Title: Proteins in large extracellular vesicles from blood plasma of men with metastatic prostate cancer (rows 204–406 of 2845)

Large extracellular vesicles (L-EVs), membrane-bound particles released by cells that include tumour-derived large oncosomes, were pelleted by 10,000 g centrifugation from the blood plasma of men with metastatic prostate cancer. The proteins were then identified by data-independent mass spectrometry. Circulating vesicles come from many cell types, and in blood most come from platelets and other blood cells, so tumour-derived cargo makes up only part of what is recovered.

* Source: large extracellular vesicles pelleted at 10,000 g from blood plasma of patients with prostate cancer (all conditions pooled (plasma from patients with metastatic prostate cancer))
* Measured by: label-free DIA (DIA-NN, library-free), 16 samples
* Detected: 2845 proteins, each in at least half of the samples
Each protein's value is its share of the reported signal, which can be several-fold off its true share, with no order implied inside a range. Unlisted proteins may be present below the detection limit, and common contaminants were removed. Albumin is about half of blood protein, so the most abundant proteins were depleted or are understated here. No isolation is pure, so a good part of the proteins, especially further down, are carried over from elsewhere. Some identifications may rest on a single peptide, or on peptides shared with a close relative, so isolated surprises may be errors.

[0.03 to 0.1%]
ABHD16A: usual location: membrane; ACADM: usual location: mitochondrion; ACO2: usual location: mitochondrion; ACTR3: usual location: cytoplasm and cytoskeleton; ADAM10: usual location: cell membrane and Golgi; AK2: usual location: mitochondrion; AK3: usual location: mitochondrion; ARPC1B: usual location: cytoplasm and cytoskeleton.
ARPC2: usual location: cytoplasm and cytoskeleton; ATP5PB: usual location: mitochondrion; BCAP31: usual location: endoplasmic reticulum; C4A/C4B: usual location: secreted and synapse; C4BPA: usual location: secreted; CALR: usual location: endoplasmic reticulum and cytoplasm; CAPN1: usual location: cytoplasm and cell membrane; CAPNS1: usual location: cytoplasm and cell membrane.
CAPZB: usual location: cytoplasm and cytoskeleton; CD226: usual location: cell membrane; CDC42: usual location: cell membrane and cytoplasm; CDK2/CDK3/CDK5/…: usual location: cytoplasm and cytoskeleton; CFH: usual location: secreted; CISD2: usual location: endoplasmic reticulum and mitochondrion; CLIC1: usual location: nucleus and cytoplasm; CLTCL1/CLTC: usual location: cytoplasmic vesicle membrane and membrane.
CMTM5: usual location: membrane; CMTM6: usual location: cell membrane and early endosome membrane; COMT: usual location: cytoplasm and cell membrane; COX5B: usual location: mitochondrion; CPT1A: usual location: mitochondrion; CTDSPL/CTDSP1: usual location: nucleus; CTSA: usual location: lysosome; CYB5R1: usual location: membrane.
CYC1: usual location: mitochondrion; DBN1: usual location: cytoplasm and cell projection; DECR1: usual location: mitochondrion; DHRS7: usual location: endoplasmic reticulum; DLD: usual location: mitochondrion and nucleus; DLST: usual location: mitochondrion and nucleus; ECH1: usual location: mitochondrion and peroxisome; EPB41: usual location: cytoplasm and cytoskeleton.
EPB42: usual location: cell membrane and cytoplasm; ERBIN: usual location: cell junction and hemidesmosome; ESYT1: usual location: endoplasmic reticulum and cell membrane; FAM162A: usual location: mitochondrion; FCGR2A: usual location: cell membrane; FLOT2: usual location: cell membrane and membrane; FN1: usual location: secreted and extracellular space; FYN/YES1/LYN/…: usual location: cytoplasm and nucleus.
GANAB: usual location: endoplasmic reticulum and Golgi; GATD3: usual location: mitochondrion; GC: usual location: secreted; GNA13: usual location: cell membrane and melanosome; GNAZ: usual location: membrane; GNB2/GNB4: usual location: cytoplasm and perinuclear region; GSTO1: usual location: cytoplasm and cytosol; HADH: usual location: mitochondrion.
HADHA: usual location: mitochondrion; HNRNPK: usual location: cytoplasm and nucleus; HSD17B10: usual location: mitochondrion; HSD17B12: usual location: endoplasmic reticulum; ICAM2: usual location: membrane and cell projection; IDH3G: usual location: mitochondrion; IGHG3: usual location: secreted and cell membrane; IGHG4: usual location: secreted and cell membrane.
IGKV3-20: usual location: secreted and cell membrane; IGKV3-7: usual location: secreted and cell membrane; IGKV3D-11/IGKV3-11: usual location: secreted and cell membrane; IGLL5: usual location: secreted; ITGA2: usual location: membrane; JAM3: usual location: cell membrane and cell junction; KNG1: usual location: secreted and extracellular space; LAMP1: usual location: lysosome and endosome membrane.
LDHB: usual location: cytoplasm and mitochondrion; LMAN1: usual location: endoplasmic reticulum and Golgi; LMAN2: usual location: endoplasmic reticulum and Golgi; LY6G6F: usual location: cell membrane; LYN: usual location: cell membrane and nucleus; MAOB: usual location: mitochondrion; MCCC1: usual location: mitochondrion; MCU: usual location: mitochondrion.
MGST2: usual location: endoplasmic reticulum and microsome membrane; MLEC: usual location: endoplasmic reticulum; NAP1L1: usual location: nucleus and melanosome; NEXN: usual location: cytoplasm and cytoskeleton; NIPSNAP3A: usual location: cytoplasm and cytosol; NNT: usual location: mitochondrion; PDCD10: usual location: cytoplasm and Golgi; PDLIM1: usual location: cytoplasm and cytoskeleton.
PDPR: usual location: mitochondrion; PGRMC1: usual location: microsome membrane and smooth endoplasmic reticulum membrane; PHB1: usual location: mitochondrion and nucleus; PHB2: usual location: mitochondrion and cytoplasm; PLG: usual location: secreted; PPIB: usual location: virion and endoplasmic reticulum; PRDX2/PRDX1: usual location: cytoplasm; PROS1: usual location: secreted.
RAB1B: usual location: cytoplasm and membrane; RAB38/RAB32: usual location: cell membrane and melanosome; RAB5A/RAB5C/RAB5B: usual location: cell membrane and early endosome membrane; RAC1: usual location: cell membrane and melanosome; RALA/RALB: usual location: cell membrane and cleavage furrow; RAP2A/RAP2B/RAP2C: usual location: midbody and cell projection; RAP2B: usual location: recycling endosome membrane; RHOC/RHOA: usual location: cell membrane and cleavage furrow.
SAMM50: usual location: mitochondrion and cytoplasm; SCAMP2: usual location: Golgi and recycling endosome membrane; SCCPDH; SEC22B: usual location: endoplasmic reticulum and Golgi; SELENOP: usual location: secreted; SFXN3: usual location: mitochondrion; SLC25A11: usual location: mitochondrion; SLC44A1: usual location: cell membrane and mitochondrion.
SNAP23: usual location: cell membrane and synapse; SPARC: usual location: secreted and extracellular space; SPTB: usual location: cytoplasm and cytoskeleton; SQOR: usual location: mitochondrion; SRC: usual location: cell membrane and mitochondrion; SRGN: usual location: cytoplasmic granule and cytolytic granule; STX11: usual location: membrane and Golgi; TAGLN2.
TAPBP: usual location: endoplasmic reticulum; TMEM109: usual location: nucleus and endoplasmic reticulum; TMEM30A: usual location: membrane and cell membrane; TMEM63A: usual location: lysosome and early endosome membrane; TMX1: usual location: endoplasmic reticulum and mitochondrion; TOR4A: usual location: membrane; TPP1: usual location: lysosome and melanosome; TTR: usual location: secreted and cytoplasm.
TUBB4B: usual location: cytoplasm and cytoskeleton; TUFM: usual location: mitochondrion; UQCRC1: usual location: mitochondrion; VASP: usual location: cytoplasm and cytoskeleton; YES1/LYN/SRC: usual location: cell membrane and cytoplasm; YWHAE: usual location: nucleus and cytoplasm; YWHAG: usual location: cytoplasm and cytosol; YWHAH.
ZYX: usual location: cytoplasm and cytoskeleton.

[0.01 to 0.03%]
A1BG: usual location: secreted; AHSG: usual location: secreted; AIFM1: usual location: mitochondrion and cytoplasm; ALOX12: usual location: cytoplasm and cytosol; ANO6: usual location: cell membrane; APMAP: usual location: membrane; ARL8A/ARL8B: usual location: late endosome membrane and lysosome; ATP1A1: usual location: cell membrane and basolateral cell membrane; ATP5F1D: usual location: mitochondrion; ATP5F1E/ATP5F1EP2: usual location: mitochondrion; ATP8A1: usual location: cytoplasmic vesicle and secretory vesicle; BSG: usual location: melanosome and cell membrane; CAT: usual location: peroxisome; CERS2: usual location: endoplasmic reticulum; CFB: usual location: secreted and cell surface; CLEC1B: usual location: membrane; CP: usual location: secreted; CTSD: usual location: lysosome and melanosome; DYRK4: usual location: cytoplasm and nucleus; ECE1: usual location: cell membrane.
EHD1/EHD3: usual location: recycling endosome membrane and early endosome membrane; ENO1: usual location: cytoplasm and cell membrane; ENO3: usual location: cytoplasm; EXOC1: usual location: midbody and midbody ring; GOT2: usual location: mitochondrion and cell membrane; GP6: usual location: cell membrane; GSTK1: usual location: peroxisome; HIBADH: usual location: mitochondrion; IGKV4-1: usual location: secreted and cell membrane; IMMT: usual location: mitochondrion; ITPR1: usual location: endoplasmic reticulum and cytoplasmic vesicle; LDHA: usual location: cytoplasm; M6PR: usual location: lysosome; MYCT1: usual location: nucleus; NDUFV2: usual location: mitochondrion; NME1/NME2: usual location: cytoplasm and nucleus; P2RX1: usual location: cell membrane; P4HB: usual location: endoplasmic reticulum and melanosome; PCCA: usual location: mitochondrion; PDHA1: usual location: mitochondrion.
PF4V1: usual location: secreted; PGRMC2: usual location: membrane and nucleus; PPA2: usual location: mitochondrion; PRDX4: usual location: cytoplasm and endoplasmic reticulum; PRKCB: usual location: cytoplasm and nucleus; RAB18: usual location: endoplasmic reticulum and Golgi; RAB37: usual location: cytoplasmic vesicle and cell projection; RAB5C: usual location: cell membrane and early endosome membrane; RAB8A: usual location: cell membrane and Golgi; RAB8B: usual location: cell membrane and cytoplasmic vesicle; RPN2: usual location: endoplasmic reticulum; SCO1: usual location: mitochondrion; SFXN1: usual location: mitochondrion; SSR4: usual location: endoplasmic reticulum; STOML2: usual location: cell membrane and mitochondrion; STT3A/STT3B: usual location: endoplasmic reticulum; SUCLG1: usual location: mitochondrion; SURF4: usual location: endoplasmic reticulum and Golgi; SYTL4: usual location: membrane and cell membrane; TM9SF3: usual location: membrane.
TMED10: usual location: endoplasmic reticulum and Golgi; TMOD3: usual location: cytoplasm and cytoskeleton; TMT1A: usual location: lipid droplet and endoplasmic reticulum; UNC13D: usual location: cytoplasm and membrane; UQCRC2: usual location: mitochondrion; VCP: usual location: cytoplasm and cytosol.